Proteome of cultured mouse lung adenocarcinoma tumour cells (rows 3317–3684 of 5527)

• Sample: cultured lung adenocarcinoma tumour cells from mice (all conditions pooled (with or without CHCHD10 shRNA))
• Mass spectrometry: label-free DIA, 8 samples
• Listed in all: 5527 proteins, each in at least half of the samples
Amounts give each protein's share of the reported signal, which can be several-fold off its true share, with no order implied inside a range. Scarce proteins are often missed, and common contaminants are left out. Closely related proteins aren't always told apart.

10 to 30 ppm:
{"gene": "Aasdhppt", "protein_name": "L-aminoadipate-semialdehyde dehydrogenase-phosphopantetheinyl transferase"}
{"gene": "Abcb8", "protein_name": "Mitochondrial potassium channel ATP-binding subunit"}
{"gene": "Abcc4", "protein_name": "ATP-binding cassette sub-family C member 4"}
{"gene": "Abracl", "protein_name": "Costars family protein ABRACL"}
{"gene": "Abt1", "protein_name": "Activator of basal transcription 1"}
{"gene": "Acox1", "protein_name": "Peroxisomal acyl-coenzyme A oxidase 1"}
{"gene": "Acsf3", "protein_name": "Malonate--CoA ligase ACSF3, mitochondrial"}
{"gene": "Acsl3", "protein_name": "Fatty acid CoA ligase Acsl3"}
{"gene": "Actr10", "protein_name": "Actin-related protein 10"}
{"gene": "Adgre5", "protein_name": "Adhesion G protein-coupled receptor E5"}
{"gene": "Ak4", "protein_name": "Adenylate kinase 4, mitochondrial"}
{"gene": "Akap10", "protein_name": "A-kinase anchor protein 10, mitochondrial"}
{"gene": "Akap13", "protein_name": "A-kinase anchor protein 13"}
{"gene": "Aldoc", "protein_name": "Fructose-bisphosphate aldolase C"}
{"gene": "Ap3s2", "protein_name": "AP-3 complex subunit sigma-2"}
{"gene": "Apbb2", "protein_name": "Amyloid beta precursor protein binding family B member 2"}
{"gene": "Arhgap11a", "protein_name": "Rho GTPase-activating protein 11A"}
{"gene": "Arhgap5", "protein_name": "Rho GTPase-activating protein 5"}
{"gene": "Arhgef12", "protein_name": "Rho guanine nucleotide exchange factor 12"}
{"gene": "Arhgef7", "protein_name": "Rho guanine nucleotide exchange factor 7"}
{"gene": "Arid2", "protein_name": "AT-rich interactive domain-containing protein 2"}
{"gene": "Arpc1a", "protein_name": "Actin-related protein 2/3 complex subunit 1A"}
{"gene": "Arsb", "protein_name": "Arylsulfatase B"}
{"gene": "Ascc1", "protein_name": "Activating signal cointegrator 1 complex subunit 1"}
{"gene": "Ascc2", "protein_name": "Activating signal cointegrator 1 complex subunit 2"}
{"gene": "Atf7ip", "protein_name": "Activating transcription factor 7-interacting protein 1"}
{"gene": "Atg7", "protein_name": "Ubiquitin-like modifier-activating enzyme ATG7"}
{"gene": "Atrx", "protein_name": "Transcriptional regulator ATRX"}
{"gene": "Bcl9l", "protein_name": "B-cell CLL/lymphoma 9-like protein"}
{"gene": "Bloc1s3", "protein_name": "Biogenesis of lysosome-related organelles complex 1 subunit 3"}
{"gene": "Bst2", "protein_name": "Bone marrow stromal antigen 2"}
{"gene": "Cacul1", "protein_name": "CDK2-associated and cullin domain-containing protein 1"}
{"gene": "Camsap1", "protein_name": "Calmodulin-regulated spectrin-associated protein 1"}
{"gene": "Carmil1", "protein_name": "F-actin-uncapping protein LRRC16A"}
{"gene": "Casp2", "protein_name": "Caspase-2"}
{"gene": "Cbll1", "protein_name": "E3 ubiquitin-protein ligase Hakai"}
{"gene": "Cd2bp2", "protein_name": "CD2 antigen cytoplasmic tail-binding protein 2"}
{"gene": "Cd82", "protein_name": "CD82 antigen"}
{"gene": "Cdc23", "protein_name": "Cell division cycle protein 23 homolog"}
{"gene": "Cdc27", "protein_name": "Cell division cycle protein 27 homolog"}
{"gene": "Cdca5", "protein_name": "Sororin"}
{"gene": "Cdk14", "protein_name": "Cyclin-dependent kinase 14"}
{"gene": "Cdk19", "protein_name": "Cyclin-dependent kinase 19"}
{"gene": "Cenpc", "protein_name": "Centromere protein C"}
{"gene": "Cert1", "protein_name": "Ceramide transfer protein"}
{"gene": "Cgas", "protein_name": "Cyclic GMP-AMP synthase"}
{"gene": "Chaf1b", "protein_name": "Chromatin assembly factor 1 subunit B"}
{"gene": "Chd2", "protein_name": "Chromodomain-helicase-DNA-binding protein 2"}
{"gene": "Chd7", "protein_name": "Chromodomain-helicase-DNA-binding protein 7"}
{"gene": "Chd8", "protein_name": "Chromodomain-helicase-DNA-binding protein 8"}
{"gene": "Chtf18", "protein_name": "Chromosome transmission fidelity protein 18 homolog"}
{"gene": "Chuk", "protein_name": "Inhibitor of nuclear factor kappa-B kinase subunit alpha"}
{"gene": "Cibar1", "protein_name": "CBY1-interacting BAR domain-containing protein 1"}
{"gene": "Clic6", "protein_name": "Chloride intracellular channel protein 6"}
{"gene": "Cmtr1", "protein_name": "Cap-specific mRNA (nucleoside-2'-O-)-methyltransferase 1"}
{"gene": "Coasy", "protein_name": "Bifunctional coenzyme A synthase"}
{"gene": "Cog4", "protein_name": "Conserved oligomeric Golgi complex subunit 4"}
{"gene": "Col4a2", "protein_name": "Collagen alpha-2(IV) chain"}
{"gene": "Commd10", "protein_name": "COMM domain-containing protein 10"}
{"gene": "Coro7", "protein_name": "Coronin-7"}
{"gene": "Cpt1a", "protein_name": "Carnitine O-palmitoyltransferase 1, liver isoform"}
{"gene": "Cttnbp2nl", "protein_name": "CTTNBP2 N-terminal-like protein"}
{"gene": "Cul7", "protein_name": "Cullin-7"}
{"gene": "Cyb5r1", "protein_name": "NADH-cytochrome b5 reductase 1"}
{"gene": "Dcaf5", "protein_name": "DDB1- and CUL4-associated factor 5"}
{"gene": "Dcp1a", "protein_name": "mRNA-decapping enzyme 1A"}
{"gene": "Ddx51", "protein_name": "ATP-dependent RNA helicase DDX51"}
{"gene": "Degs1", "protein_name": "Sphingolipid delta(4)-desaturase DES1"}
{"gene": "Dhps", "protein_name": "Deoxyhypusine synthase"}
{"gene": "Dhrs7b", "protein_name": "Dehydrogenase/reductase SDR family member 7B"}
{"gene": "Dhx33", "protein_name": "ATP-dependent RNA helicase DHX33"}
{"gene": "Dhx8", "protein_name": "ATP-dependent RNA helicase DHX8"}
{"gene": "Dlg3", "protein_name": "Disks large homolog 3"}
{"gene": "Dmap1", "protein_name": "DNA methyltransferase 1-associated protein 1"}
{"gene": "Dnajb12", "protein_name": "DnaJ homolog subfamily B member 12"}
{"gene": "Dock1", "protein_name": "Dedicator of cytokinesis protein 1"}
{"gene": "Dpm3", "protein_name": "Dolichol-phosphate mannosyltransferase subunit 3"}
{"gene": "Dpp9", "protein_name": "Dipeptidyl peptidase 9"}
{"gene": "Ecm1", "protein_name": "Extracellular matrix protein 1"}
{"gene": "Efemp2", "protein_name": "EGF-containing fibulin-like extracellular matrix protein 2"}
{"gene": "Eif2s3y", "protein_name": "Eukaryotic translation initiation factor 2 subunit 3, Y-linked"}
{"gene": "Eif4enif1", "protein_name": "Eukaryotic translation initiation factor 4E transporter"}
{"gene": "Ell", "protein_name": "RNA polymerase II elongation factor ELL"}
{"gene": "Elmo2", "protein_name": "Engulfment and cell motility protein 2"}
{"gene": "Elp2", "protein_name": "Elongator complex protein 2"}
{"gene": "Emc2", "protein_name": "ER membrane protein complex subunit 2"}
{"gene": "Eml3", "protein_name": "Echinoderm microtubule-associated protein-like 3"}
{"gene": "Ephb4", "protein_name": "Ephrin type-B receptor 4"}
{"gene": "Eri1", "protein_name": "3'-5' exoribonuclease 1"}
{"gene": "Ermp1", "protein_name": "Endoplasmic reticulum metallopeptidase 1"}
{"gene": "Fam114a1", "protein_name": "Protein Noxp20"}
{"gene": "Fam76b", "protein_name": "Protein FAM76B"}
{"gene": "Fdft1", "protein_name": "Squalene synthase"}
{"gene": "Fermt2", "protein_name": "Fermitin family homolog 2"}
{"gene": "Fignl1", "protein_name": "Fidgetin-like protein 1"}
{"gene": "Fkbp15", "protein_name": "FK506-binding protein 15"}
{"gene": "Fnbp1l", "protein_name": "Formin-binding protein 1-like"}
{"gene": "Fpgs", "protein_name": "Folylpolyglutamate synthase, mitochondrial"}
{"gene": "Frmd4a", "protein_name": "FERM domain-containing protein 4A"}
{"gene": "Gadd45gip1", "protein_name": "Large ribosomal subunit protein mL64"}
{"gene": "Galm", "protein_name": "Galactose mutarotase"}
{"gene": "Galnt1", "protein_name": "Polypeptide N-acetylgalactosaminyltransferase 1"}
{"gene": "Gatd1", "protein_name": "Glutamine amidotransferase-like class 1 domain-containing protein 1"}
{"gene": "Gdpd1", "protein_name": "Lysophospholipase D GDPD1"}
{"gene": "Gemin8", "protein_name": "Gem-associated protein 8"}
{"gene": "Gga3", "protein_name": "ADP-ribosylation factor-binding protein GGA3"}
{"gene": "Git2", "protein_name": "ARF GTPase-activating protein GIT2"}
{"gene": "Gle1", "protein_name": "mRNA export factor GLE1"}
{"gene": "Gnpda2", "protein_name": "Glucosamine-6-phosphate deaminase 2"}
{"gene": "Gphn", "protein_name": "Gephyrin"}
{"gene": "Grcc10", "protein_name": "Protein C10"}
{"gene": "Grk6", "protein_name": "G protein-coupled receptor kinase 6"}
{"gene": "Gsk3b", "protein_name": "Glycogen synthase kinase-3 beta"}
{"gene": "Gspt2", "protein_name": "Eukaryotic peptide chain release factor GTP-binding subunit ERF3B"}
{"gene": "Gtf2e1", "protein_name": "General transcription factor IIE subunit 1"}
{"gene": "Gtf2e2", "protein_name": "General transcription factor IIE subunit 2"}
{"gene": "Gtf2f2", "protein_name": "General transcription factor IIF subunit 2"}
{"gene": "Gtf3c1", "protein_name": "General transcription factor 3C polypeptide 1"}
{"gene": "Gtse1", "protein_name": "G2 and S phase-expressed protein 1"}
{"gene": "H2ac4/H2ac6/H2ac7/…", "protein_name": "Histone H2A type 1-B"}
{"gene": "H6pd", "protein_name": "GDH/6PGL endoplasmic bifunctional protein"}
{"gene": "Haus5", "protein_name": "HAUS augmin-like complex subunit 5"}
{"gene": "Hdac3", "protein_name": "Histone deacetylase 3"}
{"gene": "Hdhd2", "protein_name": "Haloacid dehalogenase-like hydrolase domain-containing protein 2"}
{"gene": "Heatr5b", "protein_name": "HEAT repeat-containing protein 5B"}
{"gene": "Helb", "protein_name": "DNA helicase B"}
{"gene": "Hgsnat", "protein_name": "Heparan-alpha-glucosaminide N-acetyltransferase"}
{"gene": "Htatsf1", "protein_name": "17S U2 SnRNP complex component HTATSF1"}
{"gene": "Insr", "protein_name": "Insulin receptor"}
{"gene": "Ints10", "protein_name": "Integrator complex subunit 10"}
{"gene": "Ints7", "protein_name": "Integrator complex subunit 7"}
{"gene": "Iqcb1", "protein_name": "IQ calmodulin-binding motif-containing protein 1"}
{"gene": "Iqgap2", "protein_name": "Ras GTPase-activating-like protein IQGAP2"}
{"gene": "Irf3", "protein_name": "Interferon regulatory factor 3"}
{"gene": "Irs1", "protein_name": "Insulin receptor substrate 1"}
{"gene": "Isyna1", "protein_name": "Inositol-3-phosphate synthase 1"}
{"gene": "Itgb5", "protein_name": "Integrin beta-5"}
{"gene": "Itprip", "protein_name": "Inositol 1,4,5-trisphosphate receptor-interacting protein"}
{"gene": "Jmjd6", "protein_name": "Bifunctional arginine demethylase and lysyl-hydroxylase JMJD6"}
{"gene": "Jmy", "protein_name": "Junction-mediating and -regulatory protein"}
{"gene": "Kdm3b", "protein_name": "Lysine-specific demethylase 3B"}
{"gene": "Kif3b", "protein_name": "Kinesin-like protein KIF3B"}
{"gene": "Klf16", "protein_name": "Krueppel-like factor 16"}
{"gene": "Kmt2d", "protein_name": "Histone-lysine N-methyltransferase 2D"}
{"gene": "Lancl2", "protein_name": "LanC-like protein 2"}
{"gene": "Larp4b", "protein_name": "La-related protein 4B"}
{"gene": "Ldah", "protein_name": "Lipid droplet-associated hydrolase"}
{"gene": "Llgl1", "protein_name": "Lethal(2) giant larvae protein homolog 1"}
{"gene": "Lmf1", "protein_name": "Lipase maturation factor 1"}
{"gene": "Lmf2", "protein_name": "Lipase maturation factor 2"}
{"gene": "Lsm14a", "protein_name": "Protein LSM14 homolog A"}
{"gene": "Lztfl1", "protein_name": "Leucine zipper transcription factor-like protein 1"}
{"gene": "Magi3", "protein_name": "Membrane-associated guanylate kinase, WW and PDZ domain-containing protein 3"}
{"gene": "Manba", "protein_name": "Beta-mannosidase"}
{"gene": "Map2k7", "protein_name": "Dual specificity mitogen-activated protein kinase kinase 7"}
{"gene": "Map4k5", "protein_name": "Mitogen-activated protein kinase kinase kinase kinase 5"}
{"gene": "Mapk9", "protein_name": "Mitogen-activated protein kinase 9"}
{"gene": "Mark3", "protein_name": "MAP/microtubule affinity-regulating kinase 3"}
{"gene": "Mbd2", "protein_name": "Methyl-CpG-binding domain protein 2"}
{"gene": "Mcts1", "protein_name": "Malignant T-cell-amplified sequence 1"}
{"gene": "Med1", "protein_name": "Mediator of RNA polymerase II transcription subunit 1"}
{"gene": "Med4", "protein_name": "Mediator of RNA polymerase II transcription subunit 4"}
{"gene": "Mex3d", "protein_name": "RNA-binding protein MEX3D"}
{"gene": "Mical1", "protein_name": "[F-actin]-monooxygenase MICAL1"}
{"gene": "Micu2", "protein_name": "Calcium uptake protein 2, mitochondrial"}
{"gene": "Morc4", "protein_name": "MORC family CW-type zinc finger protein 4"}
{"gene": "Mrpl11", "protein_name": "Large ribosomal subunit protein uL11m"}
{"gene": "Mrpl15", "protein_name": "Large ribosomal subunit protein uL15m"}
{"gene": "Mrpl16", "protein_name": "Large ribosomal subunit protein uL16m"}
{"gene": "Mrpl17", "protein_name": "Large ribosomal subunit protein bL17m"}
{"gene": "Mrpl21", "protein_name": "Large ribosomal subunit protein bL21m"}
{"gene": "Mrpl50", "protein_name": "Large ribosomal subunit protein mL50"}
{"gene": "Mrpl51", "protein_name": "Large ribosomal subunit protein mL51"}
{"gene": "Mrps11", "protein_name": "Small ribosomal subunit protein uS11m"}
{"gene": "Mtif2", "protein_name": "Translation initiation factor IF-2, mitochondrial"}
{"gene": "Mtmr10", "protein_name": "Myotubularin-related protein 10"}
{"gene": "Mtmr3", "protein_name": "Phosphatidylinositol-3,5-bisphosphate 3-phosphatase MTMR3"}
{"gene": "Mtor", "protein_name": "Serine/threonine-protein kinase mTOR"}
{"gene": "Mylk", "protein_name": "Myosin light chain kinase, smooth muscle"}
{"gene": "Naa30", "protein_name": "N-alpha-acetyltransferase 30"}
{"gene": "Naf1", "protein_name": "H/ACA ribonucleoprotein complex non-core subunit NAF1"}
{"gene": "Nat2", "protein_name": "Arylamine N-acetyltransferase 2"}
{"gene": "Ncaph2", "protein_name": "Condensin-2 complex subunit H2"}
{"gene": "Nck2", "protein_name": "Cytoplasmic protein NCK2"}
{"gene": "Ncoa3", "protein_name": "Nuclear receptor coactivator 3"}
{"gene": "Ncor1", "protein_name": "Nuclear receptor corepressor 1"}
{"gene": "Ncs1", "protein_name": "Neuronal calcium sensor 1"}
{"gene": "Ndufa8", "protein_name": "NADH dehydrogenase [ubiquinone] 1 alpha subcomplex subunit 8"}
{"gene": "Ndufb1", "protein_name": "NADH dehydrogenase [ubiquinone] 1 beta subcomplex subunit 1"}
{"gene": "Ndufs5", "protein_name": "NADH dehydrogenase [ubiquinone] iron-sulfur protein 5"}
{"gene": "Nectin2", "protein_name": "Nectin-2"}
{"gene": "Nelfe", "protein_name": "Negative elongation factor E"}
{"gene": "Nfkb1", "protein_name": "Nuclear factor NF-kappa-B p105 subunit"}
{"gene": "Nherf2", "protein_name": "Na(+)/H(+) exchange regulatory cofactor NHE-RF2"}
{"gene": "Nid1", "protein_name": "Nidogen-1"}
{"gene": "Nkx2-1", "protein_name": "Homeobox protein Nkx-2.1"}
{"gene": "Nle1", "protein_name": "Notchless protein homolog 1"}
{"gene": "Nlrc3", "protein_name": "Protein NLRC3"}
{"gene": "Nop10", "protein_name": "H/ACA ribonucleoprotein complex subunit 3"}
{"gene": "Nsl1", "protein_name": "Kinetochore-associated protein NSL1 homolog"}
{"gene": "Ntmt1", "protein_name": "N-terminal Xaa-Pro-Lys N-methyltransferase 1"}
{"gene": "Nuf2", "protein_name": "Kinetochore protein Nuf2"}
{"gene": "Optn", "protein_name": "Optineurin"}
{"gene": "Paat", "protein_name": "ATPase PAAT"}
{"gene": "Parn", "protein_name": "Poly(A)-specific ribonuclease PARN"}
{"gene": "Pask", "protein_name": "PAS domain-containing serine/threonine-protein kinase"}
{"gene": "Pcgf6", "protein_name": "Polycomb group RING finger protein 6"}
{"gene": "Pclaf", "protein_name": "PCNA-associated factor"}
{"gene": "Pcyt1a", "protein_name": "Choline-phosphate cytidylyltransferase A"}
{"gene": "Pdia5", "protein_name": "Protein disulfide-isomerase A5"}
{"gene": "Pdk3", "protein_name": "[Pyruvate dehydrogenase (acetyl-transferring)] kinase isozyme 3, mitochondrial"}
{"gene": "Pdp2", "protein_name": "[Pyruvate dehydrogenase [acetyl-transferring]]-phosphatase 2, mitochondrial"}
{"gene": "Pdzd8", "protein_name": "PDZ domain-containing protein 8"}
{"gene": "Pex13", "protein_name": "Peroxisomal membrane protein PEX13"}
{"gene": "Pex5", "protein_name": "Peroxisomal targeting signal 1 receptor"}
{"gene": "Pex6", "protein_name": "Peroxisomal ATPase PEX6"}
{"gene": "Pgam2", "protein_name": "Phosphoglycerate mutase 2"}
{"gene": "Phldb2", "protein_name": "Pleckstrin homology-like domain family B member 2"}
{"gene": "Pik3ca", "protein_name": "Phosphatidylinositol 4,5-bisphosphate 3-kinase catalytic subunit alpha isoform"}
{"gene": "Pinx1", "protein_name": "PIN2/TERF1-interacting telomerase inhibitor 1"}
{"gene": "Pir", "protein_name": "Pirin"}
{"gene": "Pja1", "protein_name": "E3 ubiquitin-protein ligase Praja-1"}
{"gene": "Plaur", "protein_name": "Urokinase plasminogen activator surface receptor"}
{"gene": "Plch1", "protein_name": "1-phosphatidylinositol 4,5-bisphosphate phosphodiesterase eta-1"}
{"gene": "Plod1", "protein_name": "Procollagen-lysine,2-oxoglutarate 5-dioxygenase 1"}
{"gene": "Pnpo", "protein_name": "Pyridoxine-5'-phosphate oxidase"}
{"gene": "Pofut1", "protein_name": "GDP-fucose protein O-fucosyltransferase 1"}
{"gene": "Polr3f", "protein_name": "DNA-directed RNA polymerase III subunit RPC6"}
{"gene": "Pou2f3", "protein_name": "POU domain, class 2, transcription factor 3"}
{"gene": "Ppil3", "protein_name": "Peptidyl-prolyl cis-trans isomerase-like 3"}
{"gene": "Ppip5k2", "protein_name": "Inositol hexakisphosphate and diphosphoinositol-pentakisphosphate kinase 2"}
{"gene": "Ppp1cc", "protein_name": "Serine/threonine-protein phosphatase PP1-gamma catalytic subunit"}
{"gene": "Ppp1r21", "protein_name": "Protein phosphatase 1 regulatory subunit 21"}
{"gene": "Ppp1r8", "protein_name": "Nuclear inhibitor of protein phosphatase 1"}
{"gene": "Ppp6r1", "protein_name": "Serine/threonine-protein phosphatase 6 regulatory subunit 1"}
{"gene": "Prpf18", "protein_name": "Pre-mRNA-splicing factor 18"}
{"gene": "Ptcd3", "protein_name": "Small ribosomal subunit protein mS39"}
{"gene": "Ptp4a1", "protein_name": "Protein tyrosine phosphatase type IVA 1"}
{"gene": "Ptpn9", "protein_name": "Tyrosine-protein phosphatase non-receptor type 9"}
{"gene": "Pum1", "protein_name": "Pumilio homolog 1"}
{"gene": "Pwwp3a", "protein_name": "PWWP domain-containing DNA repair factor 3A"}
{"gene": "Pym1", "protein_name": "Partner of Y14 and mago"}
{"gene": "Qtrt1", "protein_name": "Queuine tRNA-ribosyltransferase catalytic subunit 1"}
{"gene": "Rab28", "protein_name": "Ras-related protein Rab-28"}
{"gene": "Rab33b", "protein_name": "Ras-related protein Rab-33B"}
{"gene": "Rab9a", "protein_name": "Ras-related protein Rab-9A"}
{"gene": "Rabggtb", "protein_name": "Geranylgeranyl transferase type-2 subunit beta"}
{"gene": "Rap2b", "protein_name": "Ras-related protein Rap-2b"}
{"gene": "Rars2", "protein_name": "Probable arginine--tRNA ligase, mitochondrial"}
{"gene": "Rassf8", "protein_name": "Ras association domain-containing protein 8"}
{"gene": "Rbl1", "protein_name": "Retinoblastoma-like protein 1"}
{"gene": "Rbm33", "protein_name": "RNA-binding protein 33"}
{"gene": "Rbp1", "protein_name": "Retinol-binding protein 1"}
{"gene": "Rchy1", "protein_name": "RING finger and CHY zinc finger domain-containing protein 1"}
{"gene": "Relch", "protein_name": "RAB11-binding protein RELCH"}
{"gene": "Retreg1", "protein_name": "Reticulophagy regulator 1"}
{"gene": "Rex1bd", "protein_name": "Required for excision 1-B domain-containing protein"}
{"gene": "Rhot1", "protein_name": "Mitochondrial Rho GTPase 1"}
{"gene": "Ripor1", "protein_name": "Rho family-interacting cell polarization regulator 1"}
{"gene": "Rnaseh1", "protein_name": "Ribonuclease H1"}
{"gene": "Rnf181", "protein_name": "E3 ubiquitin-protein ligase RNF181"}
{"gene": "Rnf20", "protein_name": "E3 ubiquitin-protein ligase BRE1A"}
{"gene": "Rps5", "protein_name": "Small ribosomal subunit protein uS7"}
{"gene": "Rptor", "protein_name": "Regulatory-associated protein of mTOR"}
{"gene": "Rpusd4", "protein_name": "Pseudouridylate synthase RPUSD4, mitochondrial"}
{"gene": "Rras", "protein_name": "Ras-related protein R-Ras"}
{"gene": "Rtkn", "protein_name": "Rhotekin"}
{"gene": "Rufy3", "protein_name": "Protein RUFY3"}
{"gene": "Runx2", "protein_name": "Runt-related transcription factor 2"}
{"gene": "Samd1", "protein_name": "Sterile alpha motif domain-containing protein 1"}
{"gene": "Sap130", "protein_name": "Histone deacetylase complex subunit SAP130"}
{"gene": "Sbno2", "protein_name": "Protein strawberry notch homolog 2"}
{"gene": "Sdad1", "protein_name": "Protein SDA1 homolog"}
{"gene": "Sdhaf2", "protein_name": "Succinate dehydrogenase assembly factor 2, mitochondrial"}
{"gene": "Sdhc", "protein_name": "Succinate dehydrogenase cytochrome b560 subunit, mitochondrial"}
{"gene": "Sec24a", "protein_name": "Protein transport protein Sec24A"}
{"gene": "Sec62", "protein_name": "Translocation protein SEC62"}
{"gene": "Senp3", "protein_name": "Sentrin-specific protease 3"}
{"gene": "Sestd1", "protein_name": "SEC14 domain and spectrin repeat-containing protein 1"}
{"gene": "Setd7", "protein_name": "Histone-lysine N-methyltransferase SETD7"}
{"gene": "Sh3rf1", "protein_name": "E3 ubiquitin-protein ligase SH3RF1"}
{"gene": "Sipa1l1", "protein_name": "Signal-induced proliferation-associated 1-like protein 1"}
{"gene": "Skic2", "protein_name": "Superkiller complex protein 2"}
{"gene": "Slc25a30", "protein_name": "Kidney mitochondrial carrier protein 1"}
{"gene": "Slu7", "protein_name": "Pre-mRNA-splicing factor SLU7"}
{"gene": "Smad2", "protein_name": "Mothers against decapentaplegic homolog 2"}
{"gene": "Smap1", "protein_name": "Stromal membrane-associated protein 1"}
{"gene": "Smg1", "protein_name": "Serine/threonine-protein kinase SMG1"}
{"gene": "Smim20", "protein_name": "Small integral membrane protein 20"}
{"gene": "Smtn", "protein_name": "Smoothelin"}
{"gene": "Snx17", "protein_name": "Sorting nexin-17"}
{"gene": "Sos1", "protein_name": "Son of sevenless homolog 1"}
{"gene": "Spast", "protein_name": "Spastin"}
{"gene": "Spen", "protein_name": "Msx2-interacting protein"}
{"gene": "Srek1", "protein_name": "Splicing regulatory glutamine/lysine-rich protein 1"}
{"gene": "Stag1", "protein_name": "Cohesin subunit SA-1"}
{"gene": "Stbd1", "protein_name": "Starch-binding domain-containing protein 1"}
{"gene": "Suds3", "protein_name": "Sin3 histone deacetylase corepressor complex component SDS3"}
{"gene": "Sumf2", "protein_name": "Inactive C-alpha-formylglycine-generating enzyme 2"}
{"gene": "Suv39h1", "protein_name": "Histone-lysine N-methyltransferase SUV39H1"}
{"gene": "Syne3", "protein_name": "Nesprin-3"}
{"gene": "Taf9", "protein_name": "Transcription initiation factor TFIID subunit 9"}
{"gene": "Tbc1d17", "protein_name": "TBC1 domain family member 17"}
{"gene": "Tbc1d5", "protein_name": "TBC1 domain family member 5"}
{"gene": "Tbcd", "protein_name": "Tubulin-specific chaperone D"}
{"gene": "Tbrg4", "protein_name": "FAST kinase domain-containing protein 4"}
{"gene": "Tcf20", "protein_name": "Transcription factor 20"}
{"gene": "Tdrkh", "protein_name": "Tudor and KH domain-containing protein"}
{"gene": "Thap11", "protein_name": "THAP domain-containing protein 11"}
{"gene": "Thyn1", "protein_name": "Thymocyte nuclear protein 1"}
{"gene": "Timmdc1", "protein_name": "Complex I assembly factor TIMMDC1, mitochondrial"}
{"gene": "Tinagl1", "protein_name": "Tubulointerstitial nephritis antigen-like"}
{"gene": "Tm2d2", "protein_name": "TM2 domain-containing protein 2"}
{"gene": "Tm9sf1", "protein_name": "Transmembrane 9 superfamily member 1"}
{"gene": "Tmco6", "protein_name": "Transmembrane and coiled-coil domain-containing protein 6"}
{"gene": "Tmed1", "protein_name": "Transmembrane emp24 domain-containing protein 1"}
{"gene": "Tmem129", "protein_name": "E3 ubiquitin-protein ligase TM129"}
{"gene": "Tmtc3", "protein_name": "Protein O-mannosyl-transferase TMTC3"}
{"gene": "Tmx3", "protein_name": "Protein disulfide-isomerase TMX3"}
{"gene": "Tmx4", "protein_name": "Thioredoxin-related transmembrane protein 4"}
{"gene": "Tnfaip3", "protein_name": "Tumor necrosis factor alpha-induced protein 3"}
{"gene": "Tns3", "protein_name": "Tensin-3"}
{"gene": "Tom1l1", "protein_name": "TOM1-like protein 1"}
{"gene": "Trappc11", "protein_name": "Trafficking protein particle complex subunit 11"}
{"gene": "Trim16", "protein_name": "Tripartite motif-containing protein 16"}
{"gene": "Trmt10c", "protein_name": "tRNA methyltransferase 10 homolog C"}
{"gene": "Trrap", "protein_name": "Transformation/transcription domain-associated protein"}
{"gene": "Tssc4", "protein_name": "U5 small nuclear ribonucleoprotein TSSC4"}
{"gene": "Ttf2", "protein_name": "Transcription termination factor 2"}
{"gene": "Tut7", "protein_name": "Terminal uridylyltransferase 7"}
{"gene": "Uaca", "protein_name": "Uveal autoantigen with coiled-coil domains and ankyrin repeats"}
{"gene": "Ube2d1", "protein_name": "Ubiquitin-conjugating enzyme E2 D1"}
{"gene": "Ube2q1", "protein_name": "Ubiquitin-conjugating enzyme E2 Q1"}
{"gene": "Ubl7", "protein_name": "Ubiquitin-like protein 7"}
{"gene": "Uchl1", "protein_name": "Ubiquitin carboxyl-terminal hydrolase isozyme L1"}
{"gene": "Ufl1", "protein_name": "E3 UFM1-protein ligase 1"}
{"gene": "Unc13d", "protein_name": "Protein unc-13 homolog D"}
{"gene": "Urb1", "protein_name": "Nucleolar pre-ribosomal-associated protein 1"}
{"gene": "Usp19", "protein_name": "Ubiquitin carboxyl-terminal hydrolase 19"}
{"gene": "Usp25", "protein_name": "Ubiquitin carboxyl-terminal hydrolase 25"}
{"gene": "Usp28", "protein_name": "Ubiquitin carboxyl-terminal hydrolase 28"}
{"gene": "Usp3", "protein_name": "Ubiquitin carboxyl-terminal hydrolase 3"}
{"gene": "Vps13c", "protein_name": "Intermembrane lipid transfer protein VPS13C"}
{"gene": "Vps51", "protein_name": "Vacuolar protein sorting-associated protein 51 homolog"}
{"gene": "Vps53", "protein_name": "Vacuolar protein sorting-associated protein 53 homolog"}
{"gene": "Vrk2", "protein_name": "Serine/threonine-protein kinase VRK2"}
{"gene": "Vwa5a", "protein_name": "von Willebrand factor A domain-containing protein 5A"}
{"gene": "Wdr4", "protein_name": "tRNA (guanine-N(7)-)-methyltransferase non-catalytic subunit WDR4"}
{"gene": "Wdr89", "protein_name": "WD repeat-containing protein 89"}
{"gene": "Wls", "protein_name": "Protein wntless homolog"}
{"gene": "Xpc", "protein_name": "DNA repair protein complementing XP-C cells homolog"}
{"gene": "Xrcc1", "protein_name": "DNA repair protein XRCC1"}
{"gene": "Yju2", "protein_name": "Splicing factor YJU2"}
{"gene": "Zc3h4", "protein_name": "Zinc finger CCCH domain-containing protein 4"}
{"gene": "Zc3hc1", "protein_name": "Zinc finger C3HC-type protein 1"}
{"gene": "Zcchc8", "protein_name": "Zinc finger CCHC domain-containing protein 8"}
{"gene": "Zcrb1", "protein_name": "Zinc finger CCHC-type and RNA-binding motif-containing protein 1"}
{"gene": "Zdhhc6", "protein_name": "Palmitoyltransferase ZDHHC6"}
{"gene": "Zfand6", "protein_name": "AN1-type zinc finger protein 6"}
{"gene": "Zfyve1", "protein_name": "Zinc finger FYVE domain-containing protein 1"}
{"gene": "Zgpat", "protein_name": "Zinc finger CCCH-type with G patch domain-containing protein"}
{"gene": "Znf346", "protein_name": "Zinc finger protein 346"}
{"gene": "Znf428", "protein_name": "Zinc finger protein 428"}
{"gene": "Znf462", "protein_name": "Zinc finger protein 462"}
{"gene": "Znf511", "protein_name": "Zinc finger protein 511"}
{"gene": "Znf598", "protein_name": "E3 ubiquitin-protein ligase ZNF598"}
{"gene": "Znhit3", "protein_name": "Zinc finger HIT domain-containing protein 3"}
{"gene": "Zzef1", "protein_name": "Zinc finger ZZ-type and EF-hand domain-containing protein 1"}